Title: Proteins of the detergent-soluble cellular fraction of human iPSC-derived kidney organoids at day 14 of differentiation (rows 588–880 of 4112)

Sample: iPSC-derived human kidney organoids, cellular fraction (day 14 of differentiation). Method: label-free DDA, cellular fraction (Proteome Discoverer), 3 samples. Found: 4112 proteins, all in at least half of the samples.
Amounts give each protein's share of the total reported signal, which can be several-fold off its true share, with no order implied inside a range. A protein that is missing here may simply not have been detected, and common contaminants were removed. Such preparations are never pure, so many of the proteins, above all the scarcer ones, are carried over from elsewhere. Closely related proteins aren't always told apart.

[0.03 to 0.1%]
gene name	name	annotated in
A0A087WUC6	Signal peptidase complex subunit 2	
ACSF2	Medium-chain acyl-CoA ligase ACSF2, mitochondrial	mitochondrion
ATAD3A	ATPase family AAA domain-containing protein 3A	mitochondrion
CAT	Catalase	peroxisome
DDX46	probable ATP-dependent RNA helicase DDX46	
EIF3E	Eukaryotic translation initiation factor 3 subunit E	cytoplasm and nucleus
EPB41L2	band 4.1-like protein 2	
FADS2	Acyl-CoA 6-desaturase	endoplasmic reticulum
FEN1	Flap endonuclease 1	nucleus and nucleolus
LGALS1	Galectin-1	secreted and extracellular space
LIN28A	Protein lin-28 homolog A	cytoplasm and rough endoplasmic reticulum
MTCH2	Mitochondrial carrier homolog 2	mitochondrion
PDGFRB	Platelet-derived growth factor receptor beta	cell membrane and cytoplasmic vesicle
PGRMC1	Membrane-associated progesterone receptor component 1	microsome membrane and smooth endoplasmic reticulum membrane
PSMD4	26S proteasome non-ATPase regulatory subunit 4	
PTK7	Inactive tyrosine-protein kinase 7	membrane and cell junction
RPL23	Large ribosomal subunit protein uL14	cytoplasm
SAR1A	Small COPII coat GTPase SAR1A	endoplasmic reticulum and Golgi
SEC61B	Protein transport protein Sec61 subunit beta	endoplasmic reticulum
SF3A3	cDNA FLJ46581 fis, clone THYMU3043200, highly similar to Splicing factor 3A subunit 3	
TUBB3	Tubulin beta-3 chain	cytoplasm and cytoskeleton
UBTF	Nucleolar transcription factor 1	nucleus and nucleolus

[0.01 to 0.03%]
gene name	protein name	annotated in
A0A096LPI6	Uncharacterized protein	
A0A0J9YYL3	poly(U)-binding-splicing factor PUF60	
A0A1W2PPZ5	Transcription elongation factor A protein 1	
ABCE1	ATP-binding cassette sub-family E member 1	cytoplasm and mitochondrion
ABCF1	ATP-binding cassette sub-family F member 1	cytoplasm and nucleus
ACAT1	Acetyl-CoA acetyltransferase, mitochondrial	mitochondrion
ACOT13	Acyl-coenzyme A thioesterase 13	cytoplasm and cytosol
ACTR3	Actin-related protein 3	cytoplasm and cytoskeleton
ADAM10	Disintegrin and metalloproteinase domain-containing protein 10	cell membrane and Golgi
ADD1	Alpha-adducin	
AFG3L2	Mitochondrial inner membrane m-AAA protease component AFG3L2	mitochondrion
AIMP1	Aminoacyl tRNA synthase complex-interacting multifunctional protein 1	nucleus and cytoplasm
AK2	Adenylate kinase 2, mitochondrial	mitochondrion
AK3	GTP:AMP phosphotransferase AK3, mitochondrial	mitochondrion
AKR1A1	Aldo-keto reductase family 1 member A1	cytoplasm and cytosol
ALDH1B1	Aldehyde dehydrogenase X, mitochondrial	mitochondrion
ANP32E	Acidic leucine-rich nuclear phosphoprotein 32 family member E	cytoplasm and nucleus
AP2A1	AP-2 complex subunit alpha-1	cell membrane and membrane
AP2M1	AP-2 complex subunit mu	cell membrane and membrane
APOE	Apolipoprotein E	secreted and extracellular space
ARHGDIA	Rho GDP-dissociation inhibitor 1	cytoplasm
ARID1A	AT-rich interactive domain-containing protein 1A	
ARL8B	cDNA FLJ56285, highly similar to ADP-ribosylation factor-like protein 8B	
ARPC4	Actin-related protein 2/3 complex subunit 4	cytoplasm and cytoskeleton
ASPH	Aspartyl/asparaginyl beta-hydroxylase	endoplasmic reticulum and sarcoplasmic reticulum membrane
ATP2B1	Plasma membrane calcium-transporting ATPase 1	cell membrane and basolateral cell membrane
ATP5MG	ATP synthase F(0) complex subunit g, mitochondrial	mitochondrion
B4DEA8	cDNA FLJ56425, highly similar to Very-long-chain specific acyl-CoAdehydrogenase, mitochondrial	
BAX	Apoptosis regulator BAX	mitochondrion and cytoplasm
BLMH	Bleomycin hydrolase	cytoplasm and cytoplasmic granule
BRD3	Bromodomain-containing protein 3	nucleus and chromosome
BZW1	eIF5-mimic protein 2	
CACYBP	Calcyclin-binding protein	nucleus and cytoplasm
CALD1	Caldesmon	
CAPRIN1	Caprin-1	cytoplasm and cytoplasmic ribonucleoprotein granule
CASK	Peripheral plasma membrane protein CASK	nucleus and cytoplasm
CBS	Cystathionine beta-synthase	cytoplasm and nucleus
CBX3	Chromobox protein homolog 3	nucleus
CCDC47	PAT complex subunit CCDC47	endoplasmic reticulum and rough endoplasmic reticulum membrane
CDK1	Cyclin-dependent kinase 1	nucleus and cytoplasm
CISD1	CDGSH iron-sulfur domain-containing protein 1	mitochondrion
CKAP5	Cytoskeleton-associated protein 5	cytoplasm and cytoskeleton
CKB	Creatine kinase B-type	cytoplasm and cytosol
CNDP2	cDNA FLJ54170, highly similar to Cytosolic nonspecific dipeptidase	
CNP	2',3'-cyclic-nucleotide 3'-phosphodiesterase	membrane and melanosome
COL6A3	Collagen alpha-3(VI) chain	secreted and extracellular space
COLGALT1	Procollagen galactosyltransferase 1	endoplasmic reticulum
COPB1	Coatomer subunit beta	cytoplasm and Golgi
CORO1B	Coronin-1B	cytoplasm and cytoskeleton
CORO1C	Coronin	
CPD	Carboxypeptidase D	cell membrane
CPNE3	Copine-3	nucleus and cytoplasm
CPS1	Carbamoyl-phosphate synthase [ammonia], mitochondrial	mitochondrion and nucleus
CPSF6	Cleavage and polyadenylation-specificity factor subunit 6	
CPSF7	Cleavage and polyadenylation specificity factor subunit 7	nucleus and cytoplasm
CPT2	Carnitine O-palmitoyltransferase 2, mitochondrial	mitochondrion
CPVL	carboxypeptidase	
CPXM1	Probable carboxypeptidase X1	secreted
CSDE1	Cold shock domain-containing protein E1	cytoplasm and stress granule
CSNK2A1	Casein kinase II subunit alpha	
CSRP2	Cysteine and glycine-rich protein 2	
CSTB	Cystatin-B	cytoplasm and nucleus
CTPS1	CTP synthase 1	cytoplasm and cytosol
CUL4B	Cullin-4B	cytoplasm and nucleus
CYC1	Uncharacterized protein	
CYFIP1	cytoplasmic FMR1 interacting protein 1 isoform a	
CYP51A1	Lanosterol 14-alpha demethylase	endoplasmic reticulum and microsome membrane
DCTN1	Dynactin subunit 1	
DDX21	Nucleolar RNA helicase 2	nucleus and nucleolus
DKC1	H/ACA ribonucleoprotein complex subunit DKC1	nucleus and nucleolus
DNAJA1	DnaJ homolog subfamily A member 1	membrane and cytoplasm
DNAJA2	DnaJ homolog subfamily A member 2	membrane
DPM1	Dolichol-phosphate mannosyltransferase subunit 1	
DUT	Deoxyuridine 5'-triphosphate nucleotidohydrolase, mitochondrial	nucleus and mitochondrion
ECI1	Enoyl-CoA delta isomerase 1, mitochondrial	mitochondrion
ECI2	Enoyl-CoA delta isomerase 2, mitochondrial	
EEF1B2	Elongation factor 1-beta	
EIF4A2	Eukaryotic initiation factor 4A-II	
EIF4G2	Eukaryotic translation initiation factor 4 gamma 2	
EIF5	Eukaryotic translation initiation factor 5	cytoplasm
EPB41	Protein 4.1	cytoplasm and cytoskeleton
EPHX1	Epoxide hydrolase 1	microsome membrane and endoplasmic reticulum
ERGIC1	Endoplasmic reticulum-Golgi intermediate compartment protein 1	endoplasmic reticulum and Golgi
ERP29	Endoplasmic reticulum resident protein 29	endoplasmic reticulum and melanosome
ESD	S-formylglutathione hydrolase	cytoplasm and cytoplasmic vesicle
ESYT1	cDNA FLJ12728 fis, clone NT2RP2000040, highly similar to Protein FAM62A	
ETFA	Electron transfer flavoprotein subunit alpha, mitochondrial	mitochondrion
ETFB	Electron transfer flavoprotein subunit beta	mitochondrion
F8W809	Thioredoxin reductase 1, cytoplasmic	
FARP1	FERM, ARHGEF and pleckstrin domain-containing protein 1	cell membrane and synapse
FARSB	Phenylalanine--tRNA ligase beta subunit	cytoplasm
FDPS	Farnesyl pyrophosphate synthase	cytoplasm
FGFR2	Adenosylhomocysteinase	
FKBP1A	Peptidyl-prolyl cis-trans isomerase FKBP1A	cytoplasm and cytosol
FLOT1	Flot1 protein	
FN1	fibronectin 1, isoform CRA_n	
G3BP2	Ras GTPase-activating protein-binding protein 2	cytoplasm and stress granule
GAA	Lysosomal alpha-glucosidase	lysosome
GALNT2	Polypeptide N-acetylgalactosaminyltransferase 2	Golgi and secreted
GART	Trifunctional purine biosynthetic protein adenosine-3	
GCN1L1	Peroxisome proliferator activated receptor interacting complex protein	
GGH	Gamma-glutamyl hydrolase	secreted and extracellular space
GLO1	Lactoylglutathione lyase	
GLOD4	Glyoxalase domain-containing protein 4	mitochondrion
GMPS	GMP synthase [glutamine-hydrolyzing]	cytoplasm and cytosol
GNAI3	Guanine nucleotide-binding protein G(i) subunit alpha-3	cytoplasm and cell membrane
GNB2	Guanine nucleotide-binding protein G(I)/G(S)/G(T) subunit beta-2	cytoplasm and perinuclear region
GOT1	Aspartate aminotransferase, cytoplasmic	cytoplasm
GRHPR	Glyoxylate reductase/hydroxypyruvate reductase	
GSN	cDNA FLJ53698, highly similar to Gelsolin	
GSR	Glutathione reductase, mitochondrial	mitochondrion and cytoplasm
GSTO1	Glutathione S-transferase omega-1	cytoplasm and cytosol
HIBCH	3-hydroxyisobutyryl-CoA hydrolase, mitochondrial	mitochondrion
HINT1	Adenosine 5'-monophosphoramidase HINT1	cytoplasm and nucleus
HMGCS1	Hydroxymethylglutaryl-CoA synthase, cytoplasmic	cytoplasm
HSPG2	Heparan sulfate proteoglycan 2 (Perlecan), isoform CRA_b	
IQGAP1	IQ motif containing GTPase activating protein 1	
IVD	Isovaleryl-CoA dehydrogenase, mitochondrial	mitochondrion
KDM1A	Lysine-specific histone demethylase 1A	nucleus and chromosome
KPNA2	Importin subunit alpha-1	cytoplasm and nucleus
KRAS	GTPase KRas	cell membrane and endomembrane system
LETM1	Mitochondrial proton/calcium exchanger protein	mitochondrion
LIG3	DNA ligase 3	mitochondrion and nucleus
LIMCH1	LIM and calponin homology domains-containing protein 1	
LMAN2	cDNA FLJ75774, highly similar to Homo sapiens lectin, mannose-binding 2 (LMAN2), mRNA	
LRRC47	Leucine-rich repeat-containing protein 47	
LSM4	U6 snRNA-associated Sm-like protein LSm4	
LSM6	U6 snRNA-associated Sm-like protein LSm6	cytoplasm and nucleus
LTA4H	Leukotriene A-4 hydrolase	cytoplasm
LUC7L2	Putative RNA-binding protein Luc7-like 2	nucleus and nucleoplasm
MAGED2	Melanoma-associated antigen D2	
MAGOH	Protein mago nashi homolog	nucleus and cytoplasm
MAGT1	Dolichyl-diphosphooligosaccharide--protein glycosyltransferase subunit MAGT1	cell membrane and endoplasmic reticulum
MANF	Mesencephalic astrocyte-derived neurotrophic factor	secreted and endoplasmic reticulum
MAPRE1	cDNA FLJ52068, highly similar to Microtubule-associated protein RP/EB family member 1	
MARCKS	Myristoylated alanine-rich C-kinase substrate	cell membrane and cytoplasm
MARS1	Methionine--tRNA ligase, cytoplasmic	cytoplasm and cytosol
MCCC2	Methylcrotonoyl-CoA carboxylase beta chain, mitochondrial	mitochondrion
MIF	Macrophage migration inhibitory factor	secreted and cytoplasm
MLEC	Malectin	endoplasmic reticulum
MMP14	matrix metalloproteinase 14 (membrane-inserted)	
MMUT	Methylmalonyl-CoA mutase, mitochondrial	mitochondrion and cytoplasm
MRC2	C-type mannose receptor 2	membrane
MTA2	Metastasis-associated protein MTA2	nucleus
NAPA	Alpha-soluble NSF attachment protein	cell membrane
NARS1	Asparagine--tRNA ligase, cytoplasmic	cytoplasm
NCLN	Nicalin	
NDUFA10	NADH dehydrogenase [ubiquinone] 1 alpha subcomplex subunit 10, mitochondrial	mitochondrion
NDUFB10	NADH dehydrogenase [ubiquinone] 1 beta subcomplex subunit 10	mitochondrion
NDUFS5	NADH dehydrogenase [ubiquinone] iron-sulfur protein 5	mitochondrion
NDUFS6	NADH dehydrogenase [ubiquinone] iron-sulfur protein 6, mitochondrial	mitochondrion
NES	nestin, isoform CRA_c	
NLN	Neurolysin, mitochondrial	mitochondrion and cytoplasm
NOMO1	Nodal modulator 1	
NOP58	Nucleolar protein 58	nucleus and nucleolus
NR2F2	COUP transcription factor 2	nucleus
NT5DC2	5'-nucleotidase domain-containing protein 2	cytoplasm
NUDC	Nuclear migration protein nudC	cytoplasm and cytoskeleton
NUP205	Nuclear pore complex protein Nup205	nucleus and nuclear pore complex
NUP98	Nuclear pore complex protein Nup98-Nup96	nucleus and nuclear pore complex
NUTF2	Nuclear transport factor 2	cytoplasm and cytosol
OAT	Ornithine aminotransferase, mitochondrial	mitochondrion
OCIAD2	OCIA domain-containing protein 2	endosome and mitochondrion
OPA1	mitochondrial dynamin-like 120 kDa protein	
PABPC4	Polyadenylate-binding protein	
PAFAH1B3	Platelet-activating factor acetylhydrolase IB subunit alpha1	cytoplasm
PAK2	Serine/threonine-protein kinase PAK 2	cytoplasm and nucleus
PBRM1	Protein polybromo-1	nucleus
PC	Pyruvate carboxylase, mitochondrial	mitochondrion
PCCA	Propionyl-CoA carboxylase alpha chain, mitochondrial	mitochondrion
PCMT1	Protein-L-isoaspartate(D-aspartate) O-methyltransferase	cytoplasm and cytosol
PDLIM5	PDZ and LIM domain protein 5	postsynaptic density and presynapse
PDS5B	Sister chromatid cohesion protein PDS5 homolog B	nucleus
PEDS1-UBE2V1	HCG2044781	
PFAS	phosphoribosylformylglycinamidine synthase (FGAR amidotransferase), isoform CRA_b	
PFN2	Profilin	
PHF6	PHD finger protein 6	nucleus and nucleolus
PLIN3	Perilipin-3	lipid droplet and endosome membrane
PLOD2	Procollagen-lysine,2-oxoglutarate 5-dioxygenase 2	rough endoplasmic reticulum membrane
PLPBP	Pyridoxal phosphate homeostasis protein	
PLRG1	Pleiotropic regulator 1	nucleus
PMPCA	Mitochondrial-processing peptidase subunit alpha	mitochondrion
PNPT1	Polyribonucleotide nucleotidyltransferase 1, mitochondrial	cytoplasm and mitochondrion
POFUT1	GDP-fucose protein O-fucosyltransferase 1	endoplasmic reticulum
POLR2B	DNA-directed RNA polymerase subunit beta	
PPA2	Inorganic pyrophosphatase 2, mitochondrial	mitochondrion
PPIF	Peptidyl-prolyl cis-trans isomerase F, mitochondrial	mitochondrion
PPIL1	Peptidyl-prolyl cis-trans isomerase-like 1	nucleus
PRCP	Lysosomal Pro-X carboxypeptidase	lysosome
PRPF40A	Pre-mRNA-processing factor 40 homolog A	nucleus
PRPF6	Pre-mRNA-processing factor 6	nucleus and nucleoplasm
PRXL2A	Peroxiredoxin-like 2A	cytoplasm and secreted
PSMA5	Proteasome subunit alpha type	
PSMB2	Proteasome subunit beta type-2	cytoplasm and nucleus
PSMB3	Proteasome subunit beta type-3	cytoplasm and nucleus
PSMB4	Proteasome subunit beta type-4	cytoplasm and nucleus
PSMB7	Proteasome subunit beta type-7	cytoplasm and nucleus
PSMC3	26S proteasome regulatory subunit 6A	cytoplasm and nucleus
PSMD12	26S proteasome non-ATPase regulatory subunit 12	
PSMD7	26S proteasome non-ATPase regulatory subunit 7	
PTGFRN	Prostaglandin F2 receptor negative regulator	endoplasmic reticulum and Golgi
PTGR1	Prostaglandin reductase 1	cytoplasm
PYCR1	Pyrroline-5-carboxylate reductase 1, mitochondrial	mitochondrion
QDPR	Dihydropteridine reductase	
RAD23B	cDNA FLJ56531, highly similar to UV excision repair protein RAD23 homolog B	
RALA	Ras-related protein Ral-A	cell membrane and cleavage furrow
RALY	RNA-binding protein Raly	nucleus
RANGAP1	Ran GTPase-activating protein 1	cytoplasm and nucleus
RAP1B	Ras-related protein Rap-1b	cell membrane and cytoplasm
RBBP4	Histone-binding protein RBBP4	nucleus and chromosome
RBM25	RNA-binding protein 25	nucleus and cytoplasm
RDH11	Retinol dehydrogenase 11	endoplasmic reticulum
RO60	RNA-binding protein RO60	cytoplasm
RPS15	Small ribosomal subunit protein uS19	cytoplasm
RPS24	40S ribosomal protein S24	
RPS26	Small ribosomal subunit protein eS26	cytoplasm and cytosol
RPS27	Small ribosomal subunit protein eS27	cytoplasm and nucleus
RRM1	Ribonucleoside-diphosphate reductase large subunit	cytoplasm
SAE1	SUMO-activating enzyme subunit 1	nucleus
SAFB	SAFB protein	
SARS	Serine--tRNA ligase, cytoplasmic	
SART3	Spliceosome associated factor 3, U4/U6 recycling protein	nucleus and nucleoplasm
SCP2	cDNA, FLJ93299, highly similar to Homo sapiens sterol carrier protein 2 (SCP2), mRNA	
SEC22B	Vesicle-trafficking protein SEC22b	endoplasmic reticulum and Golgi
SEC23A	protein transport protein Sec23A	
SEC31A	Protein transport protein Sec31A	
SELENBP1	Methanethiol oxidase	nucleus and cytoplasm
SF3A2	Sf3a2 protein	
SGPL1	Sphingosine-1-phosphate lyase 1	endoplasmic reticulum
SLC3A2	4F2 cell-surface antigen heavy chain	
SMU1	WD40 repeat-containing protein SMU1	cytoplasm and nucleus
SNRPE	Small nuclear ribonucleoprotein E	cytoplasm and cytosol
SNRPG	SNRPG protein	
SNU13	NHP2-like protein 1	nucleus and nucleolus
SNX2	Sorting nexin-2	early endosome membrane and cell projection
SOD2	superoxide dismutase	
SPCS3	signal peptidase complex subunit 3 homolog (S. cerevisiae), isoform CRA_a	
SRRM1	Serine/arginine repetitive matrix 1 isoform 2	
SRRM2	Serine/arginine repetitive matrix protein 2	nucleus
SSR4	Translocon-associated protein subunit delta	endoplasmic reticulum
STT3B	Dolichyl-diphosphooligosaccharide--protein glycosyltransferase subunit STT3B	endoplasmic reticulum
SUCLA2	Succinate--CoA ligase	
SUCLG2	Succinate--CoA ligase [GDP-forming] subunit beta, mitochondrial	mitochondrion
TFAM	Mitochondrial transcription factor A	
THOC2	THO complex subunit 2	nucleus and cytoplasm
TIA1	nucleolysin TIA-1 isoform p40	
TIAL1	Nucleolysin TIAR	nucleus and cytoplasm
TM9SF3	Transmembrane 9 superfamily member 3	membrane
TMED9	cDNA, FLJ93804, highly similar to Homo sapiens gp25L2 protein (HSGP25L2G), mRNA	
TMEM33		
TNPO1	Transportin-1	cytoplasm and nucleus
TOMM40	Mitochondrial import receptor subunit TOM40 homolog	mitochondrion
TOMM70	Mitochondrial import receptor subunit TOM70	mitochondrion
TOP2B	DNA topoisomerase 2-beta	nucleus and nucleolus
TPM4	Tropomyosin alpha-4 chain	cytoplasm and cytoskeleton
TPP1	cDNA FLJ58558, highly similar to Tripeptidyl-peptidase 1	
TPT1	Translationally-controlled tumor protein	
TUBA1C	tubulin alpha chain	
TUBB2B	Tubulin beta-2B chain	cytoplasm and cytoskeleton
TXN	Thioredoxin	nucleus and cytoplasm
TXNL1	cDNA, FLJ94230, highly similar to Homo sapiens thioredoxin-like 1 (TXNL1), mRNA	
U2SURP	U2 snRNP-associated SURP motif-containing protein	nucleus
UPF1	Regulator of nonsense transcripts 1	cytoplasm and p-body
UQCRFS1	Cytochrome b-c1 complex subunit Rieske, mitochondrial	mitochondrion
UQCRQ	Cytochrome b-c1 complex subunit 8	mitochondrion
USP5	Ubiquitin carboxyl-terminal hydrolase 5	cytoplasm and stress granule
USP7	Ubiquitin carboxyl-terminal hydrolase 7	nucleus and cytoplasm
USP9X	Ubiquitin carboxyl-terminal hydrolase 9X	cytoplasm and cytosol
YARS1	Tyrosine--tRNA ligase, cytoplasmic	cytoplasm and nucleus
YBX1	Y-box-binding protein 1	cytoplasm and nucleus
YWHAH	14-3-3 protein eta	